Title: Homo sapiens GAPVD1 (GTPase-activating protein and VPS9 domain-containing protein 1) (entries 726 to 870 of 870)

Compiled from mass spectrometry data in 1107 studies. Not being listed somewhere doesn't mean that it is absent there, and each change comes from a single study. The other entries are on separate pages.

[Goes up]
human MDA-MB-231 breast cancer cells vs human MCF-10A breast epithelial cells; MDA-MB-231 triple-negative breast cancer cells vs non-tumorigenic MCF-10A cells: 2.7-fold (n=9)
human MO3.13 oligodendroglial cell line; PMA vs untreated: 1.6-fold (n=3)
human PANC-1 pancreatic cancer cells; RMC-7977 (168 h) vs DMSO: 1.9-fold (n=3)
full-thickness skin biopsies from leg wounds of healthy older adults; 2 days after wounding vs 1 day after wounding: 1.4-fold (n=14)
full-thickness skin biopsies from leg wounds of healthy older adults; 7 days after wounding vs 1 day after wounding: 1.5-fold (n=14)
sonicate fluid from arthroplasty components removed at revision surgery from people; periprosthetic joint infection vs non-infectious arthroplasty failure: 1.9-fold (n=24)

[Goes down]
human 22Rv1 prostate cancer cells vs human RWPE-1 benign prostate epithelial cells; 22Rv1 prostate cancer cells vs benign RWPE-1 cells, both in MEM: 2.3-fold (n=3)
human neocortex-derived neuroepithelial stem cell cultures; 120 days of differentiation vs undifferentiated stem cells: 1.6-fold (n=2)
embryoid bodies differentiated from human hi12 iPSCs vs human hi12 induced pluripotent stem cells; embryoid bodies vs iPSCs: 1.3-fold (n=3)
esophageal biopsies from humans; Barrett's esophagus vs normal esophagus: 1.9-fold (n=5)
human HCC827 lung adenocarcinoma cells; gefitinib-resistant HCC827/GR vs parental HCC827: 1.8-fold (n=3)
human HT-29 colorectal adenocarcinoma cells; 50 µM mitragynine (24 h) vs DMSO vehicle: quantified only in vehicle control (n=5)
human Ff-I01 iPSCs differentiated into hepatocyte-like cells in 2D culture; day 7 of differentiation vs day 0 iPSCs: 1.5-fold (n=3)
human LNCaP prostate cancer cells vs human RWPE-1 benign prostate epithelial cells; LNCaP prostate cancer cells vs benign RWPE-1 cells, both in MEM: 4.2-fold (n=3)
human PaTu-8902 pancreatic cancer cells; 500 nM brequinar (7 days) vs DMSO: 1.5-fold (n=3)
human PC3 prostate cancer cells vs human RWPE-1 benign prostate epithelial cells; PC3 prostate cancer cells vs benign RWPE-1 cells, both in MEM: 2.5-fold (n=3)
chromatin fraction of human U2OS cells; H2O2 (60 min) vs untreated: 1.6-fold (n=4)
human WaGa Merkel cell carcinoma cells; TA shRNA knockdown vs no knockdown, both with doxycycline for 9 days: 1.5-fold (n=3)

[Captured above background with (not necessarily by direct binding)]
streptavidin pull-downs from human 16HBE bronchial epithelial cells; CAR-BirA BioID vs control construct: quantified only in CAR-BirA (n=4)
anti-FLAG pull-downs from human BT-16 atypical teratoid rhabdoid tumor cells; 3xFLAG-AMBRA1 pull-down vs 3xFLAG alone: quantified only in BT16 AMBRA1 (n=5)
streptavidin pull-downs of biotinylated proteins from human cells expressing APEX constructs; APEX-KCNK3 pull-down vs YFP or empty-vector control: quantified only in APEX-KCNK3 (n=3)
anti-CK1α immunoprecipitates from human cultured cells; wild-type (0 h) CK1α pull-down vs CK1α knockout: 30-fold (n=4)
anti-CK1α immunoprecipitates from human cultured cells; wild-type (2 h) CK1α pull-down vs CK1α knockout: 36-fold (n=4)
streptavidin pull-downs of biotinylated proteins from fixed human cultured cells; 45S rRNA FISH+ labeling vs control: 3.9-fold (n=3)
GFP-Trap pull-downs from human HEK-293 T-REx Flp-In cells; GFP-METTL9 pull-down vs GFP alone: 4.2-fold (n=3)
streptavidin pull-downs of biotinylated proteins from human HEK293 Flp-In T-REx cells expressing FLAG-TurboID constructs; RNPS1 C-terminal deletion-TurboID vs NLS-TurboID control: quantified only in RNPS1 DelC (n=4)
streptavidin pull-downs of biotinylated proteins from human HEK293 Flp-In T-REx cells expressing FLAG-TurboID constructs; RNPS1 RRM-TurboID vs NLS-TurboID control: quantified only in RNPS1 RRM (n=4)
streptavidin pull-downs of biotinylated proteins from human HEK293 cells; APEX2-CFTR WT pull-down vs non-transfected cells: 8.2-fold (n=3)
streptavidin pull-downs of biotinylated proteins from human Flp-In T-REx HEK293 cells; TurboID-SCAPER pull-down vs untagged cells, both with combretastatin A4: 2.4-fold (n=2)
tandem affinity purifications from human HEK Flp-In cells; INTS13 C-terminal deletion pull-down vs GFP control, normal growth: quantified only in INTS13 normal (n=4)
APEX2 proximity-labelling streptavidin pull-downs from human HEK293 Flp-In T-REx cells; APEX2-ULK1 vs APEX2 alone, both with non-targeting siRNA: 3.7-fold (n=3)
streptavidin pull-downs of biotinylated proteins from human HEK293 DPP9 knockout Flp-In T-REx cells; HA-miniTurboID-DPP9 S730A pull-down vs cells without bait, both with thapsigargin: 11-fold (n=2)
streptavidin pull-downs from human HEK293T cells transiently expressing BirA* fusion proteins; BirA*-LSD1 pull-down vs BirA*-NLS: 3.3-fold (n=3)
streptavidin pull-downs from human HEK293T cells transiently expressing BirA* fusion proteins; HDAC1-BirA* pull-down vs BirA*-NLS: 3.1-fold (n=3)
streptavidin pull-downs from human HEK293T cells transiently expressing BirA* fusion proteins; BirA*-CoREST1 pull-down vs BirA*-NLS: 2.1-fold (n=3)
streptavidin pull-downs from human HEK293T cells transiently expressing BirA* fusion proteins; BirA*-PHF21A pull-down vs BirA*-NLS: 3.4-fold (n=3)
human 293T cells expressing APEX2 alone or APEX2-tagged ER exit site components; APEX2-SEC12 vs APEX2 alone, in parental cells: quantified only in PAR SEC12 (n=4)
human 293T cells expressing APEX2 alone or APEX2-tagged ER exit site components; APEX2-SEC13 vs APEX2 alone, in parental cells: quantified only in PAR SEC13 (n=4)
human 293T cells expressing APEX2 alone or APEX2-tagged ER exit site components; APEX2-SEC23B vs APEX2 alone, in parental cells: quantified only in PAR SEC23B (n=4)
human 293T cells expressing APEX2 alone or APEX2-tagged ER exit site components; APEX2-SEC24A vs APEX2 alone, in parental cells: quantified only in PAR SEC24A (n=4); this study has 8 more such comparisons
miniTurbo streptavidin pull-downs from human HEK293T cells; miniTurbo-LRRK2 pull-down vs miniTurbo tag alone: 2.3-fold (n=8)
anti-FLAG pull-downs from mitochondria of human HEK293T cells; TOMM22-FLAG pull-down vs empty vector pull-down: quantified only in TOMM22-FLAG (n=4)
streptavidin pull-downs from human hTERT RPE-1 cells after biotin labelling; OPTN-BirA* pull-down vs BirA* alone: 2.1-fold (n=2)
streptavidin pull-downs of biotinylated proteins from human Jurkat T cells; Kv1.3-TurboID fusion pull-down vs non-TurboID control pull-down: quantified only in Kv1.3-TurboID (n=3)
streptavidin pull-downs of biotinylated proteins from human MRC-5/hTERT lung fibroblasts expressing TurboID fusions; IFNAR2-TurboID vs Lyn11-GFP-TurboID, no IFN-α2: quantified only in IFNAR2 0 min (n=3)
streptavidin pull-downs of biotinylated proteins from human MRC-5/hTERT lung fibroblasts expressing TurboID fusions; TYK2-TurboID vs TurboID-GFP-NES, no IFN-α2: 11-fold (n=3)
streptavidin pull-downs of biotinylated proteins from human MRC-5/hTERT lung fibroblasts expressing TurboID fusions; TYK2-TurboID vs TurboID-GFP-NES, both with IFN-α2 for 20 min: 7.9-fold (n=3)
anti-IgG, anti-CXXC1 and anti-SETD1 immunoprecipitations from human multiple myeloma cells; CXXC1 pull-down vs IgG control: quantified only in CXXC1 IP (n=4)
streptavidin pull-downs from human NB4 promyelocytic leukemia cells differentiated with ATRA for 7 days; BirA-KINDLIN3 vs wild type, both with biotin: quantified only in BirA-KINDLIN3 + biotin (n=3)
streptavidin pull-downs from patient-derived glioblastoma culture U3017MG; endocytosed biotinylated capture vs control capture, hypoxia: 12-fold (n=3)
streptavidin pull-downs from human SH-SY5Y cells stably expressing myc-APEX2-CCNF; APEX2-CCNF biotinylation with biotin-phenol vs without biotin-phenol: 11-fold (n=3)
anti-FLAG pull-downs from human SW620 colon cancer cells; Flag-Tet2CD pull-down vs empty vector pull-down: quantified only in SW620 Tet2CD (n=3, technical repeats)
anti-GFP pull-downs from human U2OS cells; GFP-FAM134B pull-down vs GFP alone: quantified only in FAM134B DMSO (n=3)
APEX2 proximity-labelling streptavidin pull-downs from human U2OS Flp-In T-REx cells expressing mitochondria-anchored FRB-FIS1; APEX2-ULK1 wild type vs APEX2 alone, both tethered to mitochondria: 3.6-fold (n=3)

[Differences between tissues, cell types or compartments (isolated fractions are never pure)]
Homo sapiens; primary adipocytes vs stromal vascular fraction: 1.6-fold lower (n=7)
Homo sapiens CD4+ T cells; nucleus vs cytosol, resting cells: 4.6-fold lower (n=3)
Homo sapiens CD4+ T cells; membrane/organelle fraction vs cytosol, resting cells: 3.3-fold lower (n=3)
Homo sapiens cultured cells; nucleus vs cytoplasm in mock-infected cells: 34-fold lower (n=4)
Homo sapiens; embryonic stem cells vs foreskin fibroblasts: quantified only in hESCs (n=3)
Homo sapiens HEK293F cells; nuclear fraction vs cytoplasmic fraction: 3.5-fold lower (n=4)
human HEK293T cells expressing cleavable epitope-tagged REEP5; microsomes vs cell lysate: 1.6-fold lower (n=3)
human HEK293T cells expressing cleavable epitope-tagged SEC61b; microsomes vs cell lysate: 1.6-fold lower (n=3)
Homo sapiens; hepatic stellate cells vs hepatocytes: 3.9-fold higher (n=3)
Homo sapiens; HepG2 cells vs PH5CH hepatocytes: 1.6-fold lower (n=3)
Homo sapiens; HLE cells vs PH5CH hepatocytes: 1.8-fold lower (n=3)
Homo sapiens; Huh-7 Lunet hepatoma cells vs HEK293 cells: 2.4-fold lower (n=4)
Homo sapiens; hiPS cells vs HEK293 cells, both carrying inducible KRAB-dCas9: 3.9-fold lower (n=3)
Homo sapiens iPSC-derived cortical neurons; neurites vs somata, wild-type ZNF804A: 2-fold higher (n=5)
Homo sapiens; KURAMOCHI vs CAOV3 cells: 1.7-fold higher (n=6)
Homo sapiens; liver sinusoidal endothelial cells vs hepatocytes: 4.7-fold higher (n=3)
Homo sapiens; MCF-7 vs HEK293 cells: 1.6-fold higher (n=3)
Homo sapiens; RKO cells vs iPSCs: 2.8-fold higher (n=3)
Homo sapiens trophectoderm stem cells; extruded nanovesicles vs whole cell lysate: 2.2-fold lower (n=5)

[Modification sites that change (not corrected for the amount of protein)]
K1198 acetylation (Q14C86): human HAP1 cells; HDAC3 knockout with catalytically inactive HDAC3 vs wild type: 1.4-fold lower (n=3)
K36 acetylation (Q14C86): human HAP1 cells; HDAC3 knockout with catalytically inactive HDAC3 vs wild type: 1.3-fold lower (n=3)
K558 acetylation (Q14C86): human HAP1 cells; HDAC3 knockout with catalytically inactive HDAC3 vs wild type: 1.5-fold higher (n=3)
S1019 phosphorylation (Q14C86): human BL-2 Burkitt lymphoma cells; 30 min anti-IgM stimulation vs unstimulated, both with DMSO solvent: 1.5-fold higher (n=2)
S1019 phosphorylation (Q14C86): human DLD-1 cells; 10% serum (10 min) vs untreated: 1.6-fold higher (n=4)
S1019 phosphorylation (Q14C86): human MIA PaCa-2 pancreatic cancer cells; MRTX1257 (24 h) vs DMSO: 1.3-fold lower (n=4)
S1019 phosphorylation (Q14C86): human SW-480 colorectal adenocarcinoma cells; LB-100 (4 µM, 12 h) vs untreated: quantified only in LB-100 (n=4)
S1019 phosphorylation (Q14C86): human SW837 colorectal cancer cells; MRTX1257 (72 h) vs DMSO: 1.8-fold lower (n=4)
S1105 phosphorylation (Q14C86): human OVCAR5 ovarian cancer cells; cisplatin for 24 h vs untreated, V5-CT45 cells: 2.3-fold lower (n=4)
S1105 phosphorylation (Q14C86): differentiated human SGBS adipocytes at day 12; 2 µM rosiglitazone vs solvent control: 7.8-fold higher (n=4)
S1105 phosphorylation (Q14C86): differentiated human SGBS adipocytes at day 12 vs human SGBS preadipocytes; differentiated adipocytes (solvent) vs preadipocytes: quantified only in solvent (n=4)
S466 phosphorylation (Q14C86): human BL-2 Burkitt lymphoma cells; 30 min anti-IgM stimulation vs unstimulated, both with DMSO solvent: 2-fold lower (n=2)
S466 phosphorylation (Q14C86): human cardiac myocytes (HCM) in culture; 10% serum (10 min) vs untreated: 3.2-fold lower (n=4)
S466 phosphorylation (Q14C86): human DLD-1 cells; 10% serum (10 min) vs untreated: 1.8-fold lower (n=4)
S466 phosphorylation (Q14C86): human HaCaT cells; 10% serum (10 min) vs untreated: 6.1-fold lower (n=4)
S466 phosphorylation (Q14C86): human HEK293 cells; 14H SGK inhibitor vs DMSO, both with IGF1: 1.8-fold lower (n=3)
S466 phosphorylation (Q14C86): human HMEC-1 microvascular endothelial cells; calcium ionophore-derived EVs (30 min) vs PBS: 2.4-fold lower (n=3)
S466 phosphorylation (Q14C86): human MIA PaCa-2 cells; 10% serum (10 min) vs untreated: 4.9-fold lower (n=4)
S466 phosphorylation (Q14C86): human ML-1 cells; 10% serum (10 min) vs untreated: 1.7-fold lower (n=4)
S466 phosphorylation (Q14C86): human PANC-1 pancreatic carcinoma cells; vvDD-IL2 vaccinia virus infection vs mock: 1.3-fold lower (n=4)
S466 phosphorylation (Q14C86): differentiated human SGBS adipocytes at day 12; 2 µM rosiglitazone vs solvent control: 3-fold lower (n=4)
S466 phosphorylation (Q14C86): differentiated human SGBS adipocytes at day 12 vs human SGBS preadipocytes; differentiated adipocytes (solvent) vs preadipocytes: 4.6-fold higher (n=4)
S566 phosphorylation (Q14C86): human HaCaT cells; 10% serum (10 min) vs untreated: 1.6-fold higher (n=4)
S566 phosphorylation (Q14C86): human HepG2 cells; 10% serum (10 min) vs untreated: 2.3-fold higher (n=4)
S566 phosphorylation (Q14C86): human ML-1 cells; 10% serum (10 min) vs untreated: 1.6-fold higher (n=4)
S566 and/or S569 phosphorylation (Q14C86): human retinal pigment epithelial cells; okadaic acid vs untreated: 2-fold higher (n=3)
S746 phosphorylation (Q14C86): human BL-2 Burkitt lymphoma cells; 30 min anti-IgM stimulation vs unstimulated, both with DMSO solvent: 1.5-fold higher (n=2)
S746 phosphorylation (Q14C86): human DLD-1 cells; 10% serum (10 min) vs untreated: 3.3-fold higher (n=4)
S746 phosphorylation (Q14C86): human ML-1 cells; 10% serum (10 min) vs untreated: 50-fold lower (n=4)
S746 phosphorylation (Q14C86): human skin-derived mast cells cultured from skin; SCF (8 min) vs untreated: quantified only in SCF 8 min (n=3)
S746 phosphorylation (Q14C86): human skin-derived mast cells cultured from foreskin tissue; SCF (8 min) vs untreated: quantified only in SCF 8 min (n=3)
S746 phosphorylation (Q14C86): human WM239a melanoma cells stably expressing BRAF V600E; trametinib (1 µM, 2 h) vs DMSO: 3.2-fold lower (n=4)
S748 phosphorylation (Q14C86): human OVCAR5 ovarian cancer cells; cisplatin for 24 h vs untreated, V5-CT45 cells: 1.7-fold higher (n=4)
S757 phosphorylation (Q14C86): differentiated human SGBS adipocytes at day 12; 2 µM rosiglitazone vs solvent control: 3-fold higher (n=4)
S758 phosphorylation (Q14C86): human DLD-1 cells; 10% serum (10 min) vs untreated: 480-fold lower (n=4)
S758 phosphorylation (Q14C86): differentiated human SGBS adipocytes at day 12; 2 µM rosiglitazone vs solvent control: 2.6-fold higher (n=4)
S761 phosphorylation (Q14C86): differentiated human SGBS adipocytes at day 12; 2 µM rosiglitazone vs solvent control: 4.7-fold higher (n=4)
S766 phosphorylation (Q14C86): differentiated human SGBS adipocytes at day 12; 2 µM rosiglitazone vs solvent control: 3-fold higher (n=4)
S892 phosphorylation (Q14C86): human 59M ovarian cancer cells; CT45 siRNA vs control siRNA, untreated: 1.7-fold lower (n=4)
S892 phosphorylation (Q14C86): human MIA PaCa-2 pancreatic cancer cells; MRTX1257 (24 h) vs DMSO: 2-fold higher (n=4)
S892 phosphorylation (Q14C86): human pluripotent stem cells differentiating into cerebral organoids; 4 days vs 0 min of differentiation: 1.3-fold higher (n=4)
S892 phosphorylation (Q14C86): human pluripotent stem cells differentiating into cerebral organoids; 8 days vs 0 min of differentiation: 1.5-fold higher (n=4)
S902 phosphorylation (Q14C86): human 5637 bladder cancer cells; hypoxia and glucose deprivation vs normoxia and glucose-replete: 2.5-fold higher (n=3)
S902 phosphorylation (Q14C86): human A549 cells; HBSS starvation (1 h) vs fed DMEM: 2.8-fold higher (n=6)
S902 phosphorylation (Q14C86): washed blood platelets from healthy adult volunteers; CRP-XL (10 µg/ml, 5 min) vs resting: 2.1-fold higher (n=5)
S902 phosphorylation (Q14C86): human BT-474 cells; 10% serum (10 min) vs untreated: 1.9-fold lower (n=4)
S902 phosphorylation (Q14C86): human coronary artery endothelial cells in culture; VEGFA (5 min) vs untreated: 2.8-fold higher (n=4)
S902 phosphorylation (Q14C86): human coronary artery endothelial cells in culture; VEGFA (15 min) vs untreated: 2.4-fold higher (n=4)
S902 phosphorylation (Q14C86): FACS-sorted erythroid cells from in vitro differentiation of human CD34+ hematopoietic stem and progenitor cells; orthochromatic stage vs polychromatophilic stage: 2.5-fold higher (n=4)
S902 phosphorylation (Q14C86): human HCT116 cells; Salmonella infection (30 min) vs uninfected: 3-fold higher (n=3)
S902 phosphorylation (Q14C86): human HCT116 cells; Salmonella infection (2 h) vs uninfected: 2.1-fold higher (n=3)
S902 phosphorylation (Q14C86): human HEK293 cells; 14H SGK inhibitor vs DMSO, both with IGF1: 1.4-fold higher (n=3)
S902 phosphorylation (Q14C86): human MIA PaCa-2 pancreatic cancer cells; MRTX1257 (24 h) vs DMSO: 1.4-fold higher (n=4)
S902 phosphorylation (Q14C86): human OVCAR-8 ovarian cancer cells; brigatinib (2.5 µM, 24 h) vs untreated: 2.3-fold lower (n=3)
S902 phosphorylation (Q14C86): differentiated human SGBS adipocytes at day 12; 2 µM rosiglitazone vs solvent control: 2.5-fold higher (n=4)
S902 phosphorylation (Q14C86): human SW-480 colorectal adenocarcinoma cells; LB-100 (4 µM, 12 h) vs untreated: 1.8-fold higher (n=4)
S902 phosphorylation (Q14C86): human T24 bladder cancer cells; hypoxia and glucose deprivation vs normoxia and glucose-replete: 2-fold higher (n=3)
S908 phosphorylation (Q14C86): human ML-1 cells; 10% serum (10 min) vs untreated: 1.6-fold lower (n=4)
S946 phosphorylation (Q14C86): human DLD-1 cells; 10% serum (10 min) vs untreated: 2-fold lower (n=4)
S947 phosphorylation (Q14C86): human ML-1 cells; 10% serum (10 min) vs untreated: 3.6-fold lower (n=4)
S966 phosphorylation (Q14C86): human Jurkat T cells; activation for 15 min vs unstimulated: 1.9-fold lower (n=3)
S966 phosphorylation (Q14C86): human Jurkat T cells; activation for 6 h vs unstimulated: 2.3-fold lower (n=3)
S966 phosphorylation (Q14C86): human Jurkat T cells; activation for 18 h vs unstimulated: 2.2-fold lower (n=3)
S966 phosphorylation (Q14C86): human retinal pigment epithelial cells; okadaic acid vs untreated: 1.3-fold lower (n=3)
S971 phosphorylation (Q14C86): human OVCAR-8 ovarian cancer cells; brigatinib (2.5 µM, 24 h) vs untreated: 1.4-fold lower (n=3)
T390 phosphorylation (Q14C86): human ML-1 cells; 10% serum (10 min) vs untreated: 2.4-fold lower (n=4)
T390 phosphorylation (Q14C86): human RPE-1 retinal pigment epithelial cells; DYRK1A(WT)-SFB overexpression vs parental: 5.4-fold higher (n=4)
T390 phosphorylation (Q14C86): human RPE-1 retinal pigment epithelial cells; kinase-dead DYRK1A(K188R)-SFB vs wild-type DYRK1A-SFB overexpression: 5.8-fold lower (n=4)
T458 phosphorylation (Q14C86): human RPE1 epithelial cells; DYRK1B-SFB overexpression (doxycycline, 36 h) vs DYRK1B control line: 1.5-fold higher (n=2)
T762 phosphorylation (Q14C86): FACS-sorted erythroid cells from in vitro differentiation of human CD34+ hematopoietic stem and progenitor cells; orthochromatic stage vs polychromatophilic stage: 3.7-fold higher (n=4)
T762 phosphorylation (Q14C86): human OVCAR5 ovarian cancer cells; cisplatin for 24 h vs untreated, V5-CT45 cells: quantified only in CT45 cisplatin 24h (n=4)
T762 phosphorylation (Q14C86): differentiated human SGBS adipocytes at day 12; 2 µM rosiglitazone vs solvent control: 6.4-fold higher (n=4)